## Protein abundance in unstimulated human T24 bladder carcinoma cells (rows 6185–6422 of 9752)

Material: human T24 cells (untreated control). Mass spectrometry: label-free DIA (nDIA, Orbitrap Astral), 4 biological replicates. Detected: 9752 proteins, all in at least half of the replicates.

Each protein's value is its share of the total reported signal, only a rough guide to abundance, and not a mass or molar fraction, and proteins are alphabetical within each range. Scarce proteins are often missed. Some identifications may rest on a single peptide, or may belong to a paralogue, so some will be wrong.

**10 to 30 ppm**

| Gene | Protein id |
| --- | --- |
| ABCB6 | Q9NP58 |
| ABL2 | P42684 |
| ABLIM1 | O14639 |
| ACBD7 | Q8N6N7 |
| ACSL5 | Q9ULC5 |
| ACTR6 | Q9GZN1 |
| AGPAT1 | Q99943 |
| ALKBH6 | Q3KRA9 |
| ANKS3 | Q6ZW76 |
| ANTXR2 | P58335 |
| APLF | Q8IW19 |
| ARHGAP23 | Q9P227 |
| ARID4B | Q4LE39 |
| ARL4C | P56559 |
| ATAD5 | Q96QE3 |
| ATF7 | P17544 |
| ATRN | O75882 |
| BARD1 | Q99728 |
| BCL2L12 | Q9HB09 |
| BLOC1S4 | Q9NUP1 |
| BLTP3B | A0JNW5 |
| BORCS6 | Q96GS4 |
| BORCS7 | Q96B45 |
| C1RL | Q9NZP8 |
| C2orf76 | Q3KRA6 |
| CAMK4 | Q16566 |
| CBX2 | Q14781 |
| CCDC127 | Q96BQ5 |
| CCN2 | P29279 |
| CCNDBP1 | O95273 |
| CD40 | P25942 |
| CDC42EP3 | Q9UKI2 |
| CDCA7L | Q96GN5 |
| CDK13 | Q14004 |
| CDKN1A | P38936 |
| CENPI | Q92674 |
| CEP78 | Q5JTW2 |
| CHKA | P35790 |
| CLCN3 | P51790 |
| CLN5 | O75503 |
| CLSPN | Q9HAW4 |
| CMTM4 | Q8IZR5 |
| CNTNAP3 | Q9BZ76 |
| CRADD | P78560 |
| CWF19L2 | Q2TBE0 |
| DCP1B | Q8IZD4 |
| DENND4A | Q7Z401 |
| DFFB | O76075 |
| DHX33 | Q9H6R0 |
| DNASE1L1 | P49184 |
| DOCK10 | Q96BY6 |
| DUSP11 | O75319 |
| DYNC2I2 | Q96EX3 |
| DYSF | O75923 |
| EIF5A2 | Q9GZV4 |
| ELP5 | Q8TE02 |
| EMC6 | Q9BV81 |
| ERCC5 | P28715 |
| ERCC6 | Q03468 |
| ERG | P11308 |
| ETDB/ETDA | P0DPP9 |
| ETNK1 | Q9HBU6 |
| EXTL2 | Q9UBQ6 |
| FADS3 | Q9Y5Q0 |
| FAIM | Q9NVQ4 |
| FAM241A | Q8N8J7 |
| FAM8A1 | Q9UBU6 |
| FCGRT | P55899 |
| FHIP1B | Q8N612 |
| FN3K | Q9H479 |
| FOXJ3 | Q9UPW0 |
| FZD2 | Q14332 |
| FZD6 | O60353 |
| GALNT10 | Q86SR1 |
| GATC | O43716 |
| GCHFR | P30047 |
| GFER | P55789 |
| GMIP | Q9P107 |
| GON4L | Q3T8J9 |
| GPRC5C | Q9NQ84 |
| GPS2 | Q13227 |
| GTF2A1L | Q9UNN4 |
| GTF2H5 | Q6ZYL4 |
| HAUS1 | Q96CS2 |
| HEMK2 | Q9Y5N5 |
| HGF | P14210 |
| HSP90AA4P | Q58FG1 |
| IFFO1 | Q0D2I5 |
| IFT70A | Q86WT1 |
| IL6ST | P40189 |
| INO80 | Q9ULG1 |
| INPP4A | Q96PE3 |
| ITPKC | Q96DU7 |
| JAGN1 | Q8N5M9 |
| JAK2 | O60674 |
| KANK1 | Q14678 |
| KAT14 | Q9H8E8 |
| KBTBD2 | Q8IY47 |
| KBTBD4 | Q9NVX7 |
| KDM4A | O75164 |
| KIAA1549L | Q6ZVL6 |
| KLHL36 | Q8N4N3 |
| KRT10 | P13645 |
| KRT2 | P35908 |
| KRT73 | Q86Y46 |
| LARP6 | Q9BRS8 |
| LCMT2 | O60294 |
| LIMK2 | P53671 |
| LIN9 | Q5TKA1 |
| LPIN1 | Q14693 |
| LPIN2 | Q92539 |
| LTBR | P36941 |
| LYRM2 | Q9NU23 |
| MAD2L2 | Q9UI95 |
| MAFG | O15525 |
| MAN1A2 | O60476 |
| MAP4K2 | Q12851 |
| MAPKAP1 | Q9BPZ7 |
| MASTL | Q96GX5 |
| MBIP | Q9NS73 |
| MCRS1 | Q96EZ8 |
| MED13 | Q9UHV7 |
| MEST | Q5EB52 |
| METTL2B | Q6P1Q9 |
| MIB1 | Q86YT6 |
| MKLN1 | Q9UL63 |
| MLLT11 | Q13015 |
| MND1 | Q9BWT6 |
| MOB1A | Q9H8S9 |
| MOCOS | Q96EN8 |
| MRPL35 | Q9NZE8 |
| MYO5C | Q9NQX4 |
| NCOA3 | Q9Y6Q9 |
| NDUFC1 | O43677 |
| NEMP1 | O14524 |
| NFKBIE | O00221 |
| NLRP1 | Q9C000 |
| NUDT8 | Q8WV74 |
| OAS2 | P29728 |
| OBSL1 | O75147 |
| OCC1 | Q8TAD7 |
| OFD1 | O75665 |
| OGFOD3 | Q6PK18 |
| ORC1 | Q13415 |
| PAPOLG | Q9BWT3 |
| PBX1 | P40424 |
| PBX2 | P40425 |
| PFKFB4 | Q16877 |
| PKMYT1 | Q99640 |
| PLD2 | O14939 |
| PPP1R35 | Q8TAP8 |
| PPP1R3D | O95685 |
| PRAG1 | Q86YV5 |
| PRDM10 | Q9NQV6 |
| PRMT6 | Q96LA8 |
| PRR3 | P79522 |
| PTGES | O14684 |
| PXK | Q7Z7A4 |
| RAB30 | Q15771 |
| RAB38 | P57729 |
| RAD1 | O60671 |
| RAD51 | Q06609 |
| RAD51AP1 | Q96B01 |
| RAPGEF1 | Q13905 |
| RASGRF2 | O14827 |
| RCE1 | Q9Y256 |
| RETREG2 | Q8NC44 |
| RHBDF2 | Q6PJF5 |
| RHPN2 | Q8IUC4 |
| RMND5A | Q9H871 |
| RNF149 | Q8NC42 |
| RPAP2 | Q8IXW5 |
| RRN3 | Q9NYV6 |
| RTL8B | Q17RB0 |
| RTTN | Q86VV8 |
| RUNX1 | Q01196 |
| SCYL3 | Q8IZE3 |
| SERINC1 | Q9NRX5 |
| SFXN4 | Q6P4A7 |
| SH3D19 | Q5HYK7 |
| SLC27A3 | Q5K4L6 |
| SLC30A6 | Q6NXT4 |
| SLC7A6 | Q92536 |
| SMURF2 | Q9HAU4 |
| SNTB1 | Q13884 |
| SNX11 | Q9Y5W9 |
| SNX21 | Q969T3 |
| SP110 | Q9HB58 |
| SP3 | Q02447 |
| SPA17 | Q15506 |
| SPICE1 | Q8N0Z3 |
| SPPL2B | Q8TCT7 |
| SQLE | Q14534 |
| SUMF1 | Q8NBK3 |
| SZT2 | Q5T011 |
| TAF1L | Q8IZX4 |
| TAF5 | Q15542 |
| TCEAL1 | Q15170 |
| TDRD3 | Q9H7E2 |
| TECPR2 | O15040 |
| TEX30 | Q5JUR7 |
| THAP12 | O43422 |
| TLCD4 | Q96MV1 |
| TLE5 | Q08117 |
| TNRC6C | Q9HCJ0 |
| TOPBP1 | Q92547 |
| TRAPPC10 | P48553 |
| TRAPPC13 | A5PLN9 |
| TRIM11 | Q96F44 |
| TRIM14 | Q14142 |
| TRIM16 | O95361 |
| TRIT1 | Q9H3H1 |
| TSC1 | Q92574 |
| TSEN54 | Q7Z6J9 |
| TSPAN9 | O75954 |
| TUBD1 | Q9UJT1 |
| TUBGCP6 | Q96RT7 |
| TULP3 | O75386 |
| UGCG | Q16739 |
| UQCC5 | Q8WVI0 |
| UQCC6 | Q69YU5 |
| USP1 | O94782 |
| VPS13B | Q7Z7G8 |
| VPS37C | A5D8V6 |
| WRN | Q14191 |
| YIPF4 | Q9BSR8 |
| ZBED1 | O96006 |
| ZBTB10 | Q96DT7 |
| ZC3HAV1L | Q96H79 |
| ZCCHC4 | Q9H5U6 |
| ZDHHC17 | Q8IUH5 |
| ZFYVE21 | Q9BQ24 |
| ZHX3 | Q9H4I2 |
| ZMIZ1 | Q9ULJ6 |
| ZNF292 | O60281 |
| ZNF644 | Q9H582 |
| ZNF740 | Q8NDX6 |
| ZNRF2 | Q8NHG8 |